# cenpc – Centromere protein C, Xenopus laevis

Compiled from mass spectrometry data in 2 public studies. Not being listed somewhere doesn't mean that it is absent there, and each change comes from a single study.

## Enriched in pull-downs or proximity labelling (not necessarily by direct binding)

- SCAI-N antibody pull-down vs control IgG, in antibody pull-downs from Xenopus laevis egg extract: 5.3× (n=4)
- SCAI-C antibody pull-down vs control IgG, in antibody pull-downs from Xenopus laevis egg extract: 2.8× (n=4)
- DNA beads vs control, in DNA-bead pull-downs from Xenopus laevis egg extract: quantified only in DNA (n=4)